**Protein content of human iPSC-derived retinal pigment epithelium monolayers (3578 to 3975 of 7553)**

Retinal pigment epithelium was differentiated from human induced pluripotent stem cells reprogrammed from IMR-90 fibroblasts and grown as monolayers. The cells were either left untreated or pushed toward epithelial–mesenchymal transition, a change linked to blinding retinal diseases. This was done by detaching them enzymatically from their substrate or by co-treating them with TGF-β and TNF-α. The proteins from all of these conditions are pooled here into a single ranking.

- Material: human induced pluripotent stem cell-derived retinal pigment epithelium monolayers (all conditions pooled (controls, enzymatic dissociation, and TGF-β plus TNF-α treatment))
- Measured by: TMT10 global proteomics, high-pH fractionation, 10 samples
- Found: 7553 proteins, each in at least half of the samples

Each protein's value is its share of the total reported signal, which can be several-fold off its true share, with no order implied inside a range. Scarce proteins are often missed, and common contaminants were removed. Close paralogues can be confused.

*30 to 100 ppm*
gene	accession	protein_name
AARS2	Q5JTZ9	Alanine--tRNA ligase, mitochondrial
ABCB7	O75027	Iron-sulfur clusters transporter ABCB7, mitochondrial
ABL1	P00519	Tyrosine-protein kinase ABL1
ACTR1B	P42025	Beta-centractin
AGO3	Q9H9G7	Protein argonaute-3
AKT1	P31749	RAC-alpha serine/threonine-protein kinase
ANAPC1	Q9H1A4	Anaphase-promoting complex subunit 1
AP1S2	P56377	AP-1 complex subunit sigma-2
AP3S1	Q92572	AP-3 complex subunit sigma-1
APOA5	Q6Q788	Apolipoprotein A-V
ARHGEF1	Q92888	Rho guanine nucleotide exchange factor 1
ARID2	Q68CP9	AT-rich interactive domain-containing protein 2
ARL2	P36404	ADP-ribosylation factor-like protein 2
ARMC1	Q9NVT9	Armadillo repeat-containing protein 1
ARMC8	Q8IUR7	Armadillo repeat-containing protein 8
ARMH3	Q5T2E6	Armadillo-like helical domain-containing protein 3
ARPC5L	Q9BPX5	Actin-related protein 2/3 complex subunit 5-like protein
ARPIN	Q7Z6K5	Arpin
ARRB1	P49407	Beta-arrestin-1
ATXN1	P54253	Ataxin-1
BCAT2	O15382	Branched-chain-amino-acid aminotransferase, mitochondrial
BCS1L	Q9Y276	Mitochondrial chaperone BCS1
BIN3	Q9NQY0	Bridging integrator 3
BLOC1S2	Q6QNY1	Biogenesis of lysosome-related organelles complex 1 subunit 2
BORCS7	Q96B45	BLOC-1-related complex subunit 7
BPGM	P07738	Bisphosphoglycerate mutase
BRK1	Q8WUW1	Protein BRICK1
BTF3L4	Q96K17	Transcription factor BTF3 homolog 4
BTN2A1	Q7KYR7	Butyrophilin subfamily 2 member A1
BYSL	Q13895	Bystin
CAMK1	Q14012	Calcium/calmodulin-dependent protein kinase type 1
CASKIN1	Q8WXD9	Caskin-1
CASKIN2	Q8WXE0	Caskin-2
CASP3	P42574	Caspase-3
CBX8	Q9HC52	Chromobox protein homolog 8
CC2D1A	Q6P1N0	Coiled-coil and C2 domain-containing protein 1A
CCDC12	Q8WUD4	Coiled-coil domain-containing protein 12
CCDC85C	A6NKD9	Coiled-coil domain-containing protein 85C
CCDC90B	Q9GZT6	Coiled-coil domain-containing protein 90B, mitochondrial
CCDC91	Q7Z6B0	Coiled-coil domain-containing protein 91
CCS	O14618	Copper chaperone for superoxide dismutase
CD55	P08174	Complement decay-accelerating factor
CDC37L1	Q7L3B6	Hsp90 co-chaperone Cdc37-like 1
CDC73	Q6P1J9	Parafibromin
CERS4	Q9HA82	Ceramide synthase 4
CFAP36	Q96G28	Cilia- and flagella-associated protein 36
CHLSN	Q9BRJ6	Protein cholesin
CHMP1B	Q7LBR1	Charged multivesicular body protein 1b
CHMP2B	Q9UQN3	Charged multivesicular body protein 2b
CHUK	O15111	Inhibitor of nuclear factor kappa-B kinase subunit alpha
CIAO3	Q9H6Q4	Cytosolic iron-sulfur assembly component 3
CIZ1	Q9ULV3	Cip1-interacting zinc finger protein
COG7	P83436	Conserved oligomeric Golgi complex subunit 7
COL4A2	P08572	Collagen alpha-2(IV) chain
COL9A2	Q14055	Collagen alpha-2(IX) chain
COMMD10	Q9Y6G5	COMM domain-containing protein 10
COX7C	P15954	Cytochrome c oxidase subunit 7C, mitochondrial
CPZ	Q66K79	Carboxypeptidase Z
CRACD	Q6ZU35	Capping protein-inhibiting regulator of actin dynamics
CRIM1	Q9NZV1	Cysteine-rich motor neuron 1 protein
CRIP2	P52943	Cysteine-rich protein 2
CROT	Q9UKG9	Peroxisomal carnitine O-octanoyltransferase
CRTC3	Q6UUV7	CREB-regulated transcription coactivator 3
CRYZL1	O95825	Quinone oxidoreductase-like protein 1
CSNK1E	P49674	Casein kinase I isoform epsilon
CWF19L1	Q69YN2	CWF19-like protein 1
CYB5B	O43169	Cytochrome b5 type B
CYBRD1	Q53TN4	Plasma membrane ascorbate-dependent reductase CYBRD1
CYP2S1	Q96SQ9	Cytochrome P450 2S1
DAGLB	Q8NCG7	Diacylglycerol lipase-beta
DAP3	P51398	Small ribosomal subunit protein mS29
DCN	P07585	Decorin
DCP1A	Q9NPI6	mRNA-decapping enzyme 1A
DCTD	P32321	Deoxycytidylate deaminase
DCTN6	O00399	Dynactin subunit 6
DDX20	Q9UHI6	Probable ATP-dependent RNA helicase DDX20
DES	P17661	Desmin
DHRS1	Q96LJ7	Dehydrogenase/reductase SDR family member 1
DHX8	Q14562	ATP-dependent RNA helicase DHX8
DNAH17	Q9UFH2	Dynein axonemal heavy chain 17
DNAJB12	Q9NXW2	DnaJ homolog subfamily B member 12
DNAJB6	O75190	DnaJ homolog subfamily B member 6
DNAJC19	Q96DA6	Mitochondrial import inner membrane translocase subunit TIM14
DNMT1	P26358	DNA (cytosine-5)-methyltransferase 1
DNTTIP2	Q5QJE6	Deoxynucleotidyltransferase terminal-interacting protein 2
DOCK1	Q14185	Dedicator of cytokinesis protein 1
DR1	Q01658	Protein Dr1
DRG2	P55039	Developmentally-regulated GTP-binding protein 2
EDF1	O60869	Endothelial differentiation-related factor 1
EFNB1	P98172	Ephrin-B1
EHHADH	Q08426	Peroxisomal bifunctional enzyme
EI24	O14681	Etoposide-induced protein 2.4 homolog
EIF2AK4	Q9P2K8	eIF-2-alpha kinase GCN2
EIF2B2	P49770	Translation initiation factor eIF2B subunit beta
EIF2B4	Q9UI10	Translation initiation factor eIF2B subunit delta
EIF4EBP1	Q13541	Eukaryotic translation initiation factor 4E-binding protein 1
ELOA	Q14241	Elongin-A
ELP6	Q0PNE2	Elongator complex protein 6
EPG5	Q9HCE0	Ectopic P granules protein 5 homolog
EPHB2	P29323	Ephrin type-B receptor 2
EPS8L2	Q9H6S3	Epidermal growth factor receptor kinase substrate 8-like protein 2
EXOSC7	Q15024	Exosome complex component RRP42
EXOSC9	Q06265	Exosome complex component RRP45
FADS2	O95864	Acyl-CoA 6-desaturase
FADS3	Q9Y5Q0	Fatty acid desaturase 3
FAM118B	Q9BPY3	Protein FAM118B
FAM234A	Q9H0X4	Protein FAM234A
FAM98A	Q8NCA5	Protein FAM98A
FBXO22	Q8NEZ5	F-box only protein 22
FBXO6	Q9NRD1	F-box only protein 6
FHIP2A	Q5W0V3	FHF complex subunit HOOK interacting protein 2A
FILIP1	Q7Z7B0	Filamin-A-interacting protein 1
FILIP1L	Q4L180	Filamin A-interacting protein 1-like
FLRT2	O43155	Leucine-rich repeat transmembrane protein FLRT2
FOCAD	Q5VW36	Focadhesin
FRZB	Q92765	Secreted frizzled-related protein 3
GABARAPL2	P60520	Gamma-aminobutyric acid receptor-associated protein-like 2
GALK2	Q01415	N-acetylgalactosamine kinase
GALT	P07902	Galactose-1-phosphate uridylyltransferase
GAR1	Q9NY12	H/ACA ribonucleoprotein complex subunit 1
GCC1	Q96CN9	GRIP and coiled-coil domain-containing protein 1
GDPD5	Q8WTR4	Glycerophosphodiester phosphodiesterase domain-containing protein 5
GFM2	Q969S9	Ribosome-releasing factor 2, mitochondrial
GOLGA5	Q8TBA6	Golgin subfamily A member 5
GOLIM4	O00461	Golgi integral membrane protein 4
GPAA1	O43292	GPI-anchor transamidase component GPAA1
GPALPP1	Q8IXQ4	GPALPP motifs-containing protein 1
GPC1	P35052	Glypican-1
GPX8	Q8TED1	Probable glutathione peroxidase 8
GSK3A	P49840	Glycogen synthase kinase-3 alpha
GSTA4	O15217	Glutathione S-transferase A4
GXYLT1	Q4G148	Glucoside xylosyltransferase 1
HDAC4	P56524	Histone deacetylase 4
HDAC6	Q9UBN7	Protein deacetylase HDAC6
HECTD3	Q5T447	E3 ubiquitin-protein ligase HECTD3
HEMK2	Q9Y5N5	Methyltransferase HEMK2
HIKESHI	Q53FT3	Protein Hikeshi
HINT2	Q9BX68	Adenosine 5'-monophosphoramidase HINT2
HLTF	Q14527	Helicase-like transcription factor
HMG20A	Q9NP66	High mobility group protein 20A
HMOX1	P09601	Heme oxygenase 1
HSD17B8	Q92506	(3R)-3-hydroxyacyl-CoA dehydrogenase
HSDL1	Q3SXM5	Inactive hydroxysteroid dehydrogenase-like protein 1
HSPBP1	Q9NZL4	Hsp70-binding protein 1
IFT140	Q96RY7	Intraflagellar transport protein 140 homolog
IKBIP	Q70UQ0	Inhibitor of nuclear factor kappa-B kinase-interacting protein
IKBKG	Q9Y6K9	NF-kappa-B essential modulator
INTS1	Q8N201	Integrator complex subunit 1
INTS12	Q96CB8	Integrator complex subunit 12
INTS3	Q68E01	Integrator complex subunit 3
ITGB5	P18084	Integrin beta-5
ITPRIP	Q8IWB1	Inositol 1,4,5-trisphosphate receptor-interacting protein
JAK1	P23458	Tyrosine-protein kinase JAK1
JUN	P05412	Transcription factor Jun
KBTBD11	O94819	Kelch repeat and BTB domain-containing protein 11
KCNJ13	O60928	Inward rectifier potassium channel 13
KGD4	P82909	Alpha-ketoglutarate dehydrogenase component 4
KIF3B	O15066	Kinesin-like protein KIF3B
KMT2B	Q9UMN6	Histone-lysine N-methyltransferase 2B
L2HGDH	Q9H9P8	L-2-hydroxyglutarate dehydrogenase, mitochondrial
LACTB	P83111	Serine beta-lactamase-like protein LACTB, mitochondrial
LAMTOR2	Q9Y2Q5	Ragulator complex protein LAMTOR2
LATS1	O95835	Serine/threonine-protein kinase LATS1
LMTK2	Q8IWU2	Serine/threonine-protein kinase LMTK2
LNPK	Q9C0E8	Endoplasmic reticulum junction formation protein lunapark
LRCH3	Q96II8	DISP complex protein LRCH3
LRWD1	Q9UFC0	Leucine-rich repeat and WD repeat-containing protein 1
LZTS2	Q9BRK4	Leucine zipper putative tumor suppressor 2
MAB21L1	Q13394	Putative nucleotidyltransferase MAB21L1
MAN2C1	Q9NTJ4	Alpha-mannosidase 2C1
MAP2K6	P52564	Dual specificity mitogen-activated protein kinase kinase 6
MAP4K5	Q9Y4K4	Mitogen-activated protein kinase kinase kinase kinase 5
MARK3	P27448	MAP/microtubule affinity-regulating kinase 3
MCM3AP	O60318	Germinal-center associated nuclear protein
MCM4	P33991	DNA replication licensing factor MCM4
MCRS1	Q96EZ8	Microspherule protein 1
MDM1	Q8TC05	Nuclear protein MDM1
ME3	Q16798	NADP-dependent malic enzyme, mitochondrial
MED20	Q9H944	Mediator of RNA polymerase II transcription subunit 20
METTL16	Q86W50	RNA N(6)-adenosine-methyltransferase METTL16
MRPS2	Q9Y399	Small ribosomal subunit protein uS2m
MSRB2	Q9Y3D2	Methionine-R-sulfoxide reductase B2, mitochondrial
MTARC2	Q969Z3	Mitochondrial amidoxime reducing component 2
MTCL2	O94964	Microtubule cross-linking factor 2
MTFR1L	Q9H019	Mitochondrial fission regulator 1-like
MTMR2	Q13614	Phosphatidylinositol-3,5-bisphosphate 3-phosphatase MTMR2
MTMR9	Q96QG7	Myotubularin-related protein 9
MTX2	O75431	Metaxin-2
MTX3	Q5HYI7	Metaxin-3
MYCBP	Q99417	c-Myc-binding protein
MYO1B	O43795	Unconventional myosin-Ib
MYOF	Q9NZM1	Myoferlin
NAA30	Q147X3	N-alpha-acetyltransferase 30
NCBP2	P52298	Nuclear cap-binding protein subunit 2
NDUFA11	Q86Y39	NADH dehydrogenase [ubiquinone] 1 alpha subcomplex subunit 11
NDUFA3	O95167	NADH dehydrogenase [ubiquinone] 1 alpha subcomplex subunit 3
NDUFB4	O95168	NADH dehydrogenase [ubiquinone] 1 beta subcomplex subunit 4
NDUFB6	O95139	NADH dehydrogenase [ubiquinone] 1 beta subcomplex subunit 6
NECTIN1	Q15223	Nectin-1
NELFA	Q9H3P2	Negative elongation factor A
NFRKB	Q6P4R8	Nuclear factor related to kappa-B-binding protein
NFYC	Q13952	Nuclear transcription factor Y subunit gamma
NGLY1	Q96IV0	Peptide-N(4)-(N-acetyl-beta-glucosaminyl)asparagine amidase
NKTR	P30414	NK-tumor recognition protein
NOL11	Q9H8H0	Nucleolar protein 11
NUDT1	P36639	Oxidized purine nucleoside triphosphate hydrolase
NUDT12	Q9BQG2	NAD-capped RNA hydrolase NUDT12
NUDT2	P50583	Bis(5'-nucleosyl)-tetraphosphatase [asymmetrical]
NUDT4	Q9NZJ9	Diphosphoinositol polyphosphate phosphohydrolase 2
OCRL	Q01968	Inositol polyphosphate 5-phosphatase OCRL
OPA3	Q9H6K4	Optic atrophy 3 protein
OPCML	Q14982	Opioid-binding protein/cell adhesion molecule
OPLAH	O14841	5-oxoprolinase
OSBP2	Q969R2	Oxysterol-binding protein 2
OSBPL11	Q9BXB4	Oxysterol-binding protein-related protein 11
OSBPL9	Q96SU4	Oxysterol-binding protein-related protein 9
OSTF1	Q92882	Osteoclast-stimulating factor 1
P3H3	Q8IVL6	Prolyl 3-hydroxylase 3
PAAF1	Q9BRP4	Proteasomal ATPase-associated factor 1
PAFAH1B2	P68402	Platelet-activating factor acetylhydrolase IB subunit alpha2
PALS2	Q9NZW5	Protein PALS2
PATJ	Q8NI35	InaD-like protein
PCBP4	P57723	Poly(rC)-binding protein 4
PDE4DIP	Q5VU43	Myomegalin
PDLIM7	Q9NR12	PDZ and LIM domain protein 7
PDPK1/PDPK2P	O15530	3-phosphoinositide-dependent protein kinase 1
PDRG1	Q9NUG6	p53 and DNA damage-regulated protein 1
PGK2	P07205	Phosphoglycerate kinase 2
PGP	A6NDG6	Glycerol-3-phosphate phosphatase
PHACTR4	Q8IZ21	Phosphatase and actin regulator 4
PHAX	Q9H814	Phosphorylated adapter RNA export protein
PHF5A	Q7RTV0	PHD finger-like domain-containing protein 5A
PITPNC1	Q9UKF7	Cytoplasmic phosphatidylinositol transfer protein 1
PLAAT3	P53816	Phospholipase A and acyltransferase 3
PLCE1	Q9P212	1-phosphatidylinositol 4,5-bisphosphate phosphodiesterase epsilon-1
PLD5	Q8N7P1	Inactive phospholipase D5
PLEKHA4	Q9H4M7	Pleckstrin homology domain-containing family A member 4
PLEKHM2	Q8IWE5	Pleckstrin homology domain-containing family M member 2
POLB	P06746	DNA polymerase beta
PPOX	P50336	Protoporphyrinogen oxidase
PQBP1	O60828	Polyglutamine-binding protein 1
PRELP	P51888	Prolargin
PRKCZ	Q05513	Protein kinase C zeta type
PRKD2	Q9BZL6	Serine/threonine-protein kinase D2
PRMT9	Q6P2P2	Protein arginine N-methyltransferase 9
PSD3	Q9NYI0	PH and SEC7 domain-containing protein 3
PSMB10	P40306	Proteasome subunit beta type-10
PSMB8	P28062	Proteasome subunit beta type-8
PSME3IP1	Q9GZU8	PSME3-interacting protein
PTBP2	Q9UKA9	Polypyrimidine tract-binding protein 2
PTDSS2	Q9BVG9	Phosphatidylserine synthase 2
PTER	Q96BW5	N-acetyltaurine hydrolase
PTGR3	Q8N4Q0	Prostaglandin reductase 3
PTPRK	Q15262	Receptor-type tyrosine-protein phosphatase kappa
PTPRZ1	P23471	Receptor-type tyrosine-protein phosphatase zeta
PUS1	Q9Y606	Pseudouridylate synthase 1 homolog
PWP1	Q13610	Periodic tryptophan protein 1 homolog
PYM1	Q9BRP8	Partner of Y14 and mago
QTRT2	Q9H974	Queuine tRNA-ribosyltransferase accessory subunit 2
RAB13	P51153	Ras-related protein Rab-13
RAB24	Q969Q5	Ras-related protein Rab-24
RAB3IP	Q96QF0	Rab-3A-interacting protein
RAB6B	Q9NRW1	Ras-related protein Rab-6B
RABL3	Q5HYI8	Rab-like protein 3
RAMAC	Q9BTL3	RNA guanine-N7 methyltransferase activating subunit
RBM15B	Q8NDT2	Putative RNA-binding protein 15B
RDH13	Q8NBN7	Retinol dehydrogenase 13
REXO2	Q9Y3B8	Oligoribonuclease, mitochondrial
RHOG	P84095	Rho-related GTP-binding protein RhoG
RIMOC1	A6NDU8	RAB7A-interacting MON1-CCZ1 complex subunit 1
RIPK1	Q13546	Receptor-interacting serine/threonine-protein kinase 1
RNASEL	Q05823	2-5A-dependent ribonuclease
RNF31	Q96EP0	E3 ubiquitin-protein ligase RNF31
RP2	O75695	Protein XRP2
RPL30	P62888	Large ribosomal subunit protein eL30
RPS26/RPS26P11	P62854	Small ribosomal subunit protein eS26
RRS1	Q15050	Ribosome biogenesis regulatory protein homolog
S100A6	P06703	Protein S100-A6
SACS	Q9NZJ4	Sacsin
SAT2	Q96F10	Thialysine N-epsilon-acetyltransferase
SCRN2	Q96FV2	Secernin-2
SDAD1	Q9NVU7	Protein SDA1 homolog
SDR39U1	Q9NRG7	Epimerase family protein SDR39U1
SEC11A	P67812	Signal peptidase complex catalytic subunit SEC11A
SEC24D	O94855	Protein transport protein Sec24D
SEL1L	Q9UBV2	Protein sel-1 homolog 1
SENP3	Q9H4L4	Sentrin-specific protease 3
SEPTIN3	Q9UH03	Neuronal-specific septin-3
SERPINA3	P01011	Alpha-1-antichymotrypsin
SETX	Q7Z333	Probable helicase senataxin
SFRP1	Q8N474	Secreted frizzled-related protein 1
SIRT1	Q96EB6	NAD-dependent protein deacetylase sirtuin-1
SLC17A5	Q9NRA2	Sialin
SLC27A2	O14975	Long-chain fatty acid transport protein 2
SLC30A9	Q6PML9	Proton-coupled zinc antiporter SLC30A9, mitochondrial
SLC35B2	Q8TB61	Adenosine 3'-phospho 5'-phosphosulfate transporter 1
SLC39A10	Q9ULF5	Zinc transporter ZIP10
SLC39A7	Q92504	Zinc transporter SLC39A7
SLC5A6	Q9Y289	Sodium-dependent multivitamin transporter
SMAD4	Q13485	Mothers against decapentaplegic homolog 4
SMAP1	Q8IYB5	Stromal membrane-associated protein 1
SMC2	O95347	Structural maintenance of chromosomes protein 2
SNTA1	Q13424	Alpha-1-syntrophin
SNX16	P57768	Sorting nexin-16
SNX19	Q92543	Sorting nexin-19
SORCS2	Q96PQ0	VPS10 domain-containing receptor SorCS2
SOX11	P35716	Transcription factor SOX-11
SOX5	P35711	Transcription factor SOX-5
SOX6	P35712	Transcription factor SOX-6
SPCS3	P61009	Signal peptidase complex subunit 3
SPG11	Q96JI7	Spatacsin
SPTLC2	O15270	Serine palmitoyltransferase 2
SRA1	Q9HD15	Steroid receptor RNA activator 1
SRCAP	Q6ZRS2	Helicase SRCAP
SREK1	Q8WXA9	Splicing regulatory glutamine/lysine-rich protein 1
SSU72	Q9NP77	RNA polymerase II subunit A C-terminal domain phosphatase SSU72
STK33	Q9BYT3	Serine/threonine-protein kinase 33
STX18	Q9P2W9	Syntaxin-18
SUDS3	Q9H7L9	Sin3 histone deacetylase corepressor complex component SDS3
SYNGR2	O43760	Synaptogyrin-2
TAF6	P49848	Transcription initiation factor TFIID subunit 6
TAF7	Q15545	Transcription initiation factor TFIID subunit 7
TBC1D23	Q9NUY8	TBC1 domain family member 23
TBCK	Q8TEA7	TBC domain-containing protein kinase-like protein
TBKBP1	A7MCY6	TANK-binding kinase 1-binding protein 1
TBL1X	O60907	F-box-like/WD repeat-containing protein TBL1X
TBRG4	Q969Z0	FAST kinase domain-containing protein 4
TCF25	Q9BQ70	Ribosome quality control complex subunit TCF25
TECPR2	O15040	Tectonin beta-propeller repeat-containing protein 2
THOC7	Q6I9Y2	THO complex subunit 7
THYN1	Q9P016	Thymocyte nuclear protein 1
TIMM21	Q9BVV7	Mitochondrial import inner membrane translocase subunit Tim21
TIMM50	Q3ZCQ8	Mitochondrial import inner membrane translocase subunit TIM50
TJP3	O95049	Tight junction protein ZO-3
TMCC1	O94876	Transmembrane and coiled-coil domains protein 1
TMED1	Q13445	Transmembrane emp24 domain-containing protein 1
TMEM126A	Q9H061	Transmembrane protein 126A
TMEM185B	Q9H7F4	Transmembrane protein 185B
TMEM51	Q9NW97	Transmembrane protein 51
TOM1L2	Q6ZVM7	TOM1-like protein 2
TOR1A	O14656	Torsin-1A
TOX4	O94842	TOX high mobility group box family member 4
TP53RK	Q96S44	EKC/KEOPS complex subunit TP53RK
TRAF2	Q12933	TNF receptor-associated factor 2
TRAPPC10	P48553	Trafficking protein particle complex subunit 10
TRAPPC13	A5PLN9	Trafficking protein particle complex subunit 13
TRAPPC4	Q9Y296	Trafficking protein particle complex subunit 4
TRAPPC5	Q8IUR0	Trafficking protein particle complex subunit 5
TRAPPC6B	Q86SZ2	Trafficking protein particle complex subunit 6B
TRIM24	O15164	Transcription intermediary factor 1-alpha
TRIM56	Q9BRZ2	E3 ubiquitin-protein ligase TRIM56
TSC22D1	Q15714	TSC22 domain family protein 1
TSSK4	Q6SA08	Testis-specific serine/threonine-protein kinase 4
TUBB3	Q13509	Tubulin beta-3 chain
TUSC3	Q13454	Dolichyl-diphosphooligosaccharide--protein glycosyltransferase subunit TUSC3
TXNDC9	O14530	Thioredoxin domain-containing protein 9
U2AF1/U2AF1L4	Q01081	Splicing factor U2AF 35 kDa subunit
UBE2G1	P62253	Ubiquitin-conjugating enzyme E2 G1
UBE2J1	Q9Y385	Ubiquitin-conjugating enzyme E2 J1
UBE2R2	Q712K3	Ubiquitin-conjugating enzyme E2 R2
UBE2Z	Q9H832	Ubiquitin-conjugating enzyme E2 Z
UBR7	Q8N806	Putative E3 ubiquitin-protein ligase UBR7
UCHL5	Q9Y5K5	Ubiquitin carboxyl-terminal hydrolase isozyme L5
UCKL1	Q9NWZ5	Uridine-cytidine kinase-like 1
UNC119B	A6NIH7	Protein unc-119 homolog B
UNC13D	Q70J99	Protein unc-13 homolog D
UPF3B	Q9BZI7	Regulator of nonsense transcripts 3B
UQCRQ	O14949	Cytochrome b-c1 complex subunit 8
UROD	P06132	Uroporphyrinogen decarboxylase
USP34	Q70CQ2	Ubiquitin carboxyl-terminal hydrolase 34
UTP14A	Q9BVJ6	U3 small nucleolar RNA-associated protein 14 homolog A
UTP15	Q8TED0	U3 small nucleolar RNA-associated protein 15 homolog
UVRAG	Q9P2Y5	UV radiation resistance-associated gene protein
VAMP7	P51809	Vesicle-associated membrane protein 7
VPS39	Q96JC1	Vam6/Vps39-like protein
VPS51	Q9UID3	Vacuolar protein sorting-associated protein 51 homolog
VTI1B	Q9UEU0	Vesicle transport through interaction with t-SNAREs homolog 1B
WASHC2C	Q9Y4E1	WASH complex subunit 2C
WDR3	Q9UNX4	WD repeat-containing protein 3
WDR35	Q9P2L0	WD repeat-containing protein 35
WDR45B	Q5MNZ6	WD repeat domain phosphoinositide-interacting protein 3
WDR47	O94967	WD repeat-containing protein 47
WDR48	Q8TAF3	WD repeat-containing protein 48
WDR70	Q9NW82	WD repeat-containing protein 70
WIZ	O95785	Protein Wiz
WWC2	Q6AWC2	Protein WWC2
WWTR1	Q9GZV5	WW domain-containing transcription regulator protein 1
YJU2	Q9BW85	Splicing factor YJU2
YME1L1	Q96TA2	ATP-dependent zinc metalloprotease YME1L1
ZFP36L1	Q07352	mRNA decay activator protein ZFP36L1
ZFP91	Q96JP5	E3 ubiquitin-protein ligase ZFP91
ZFYVE26	Q68DK2	Zinc finger FYVE domain-containing protein 26
ZNF24	P17028	Zinc finger protein 24
ZNF358	Q9NW07	Zinc finger protein 358
ZNF618	Q5T7W0	Zinc finger protein 618
ZNF845	Q96IR2	Zinc finger protein 845
ZRSR2	Q15696	U2 small nuclear ribonucleoprotein auxiliary factor 35 kDa subunit-related protein 2
ZSCAN18	Q8TBC5	Zinc finger and SCAN domain-containing protein 18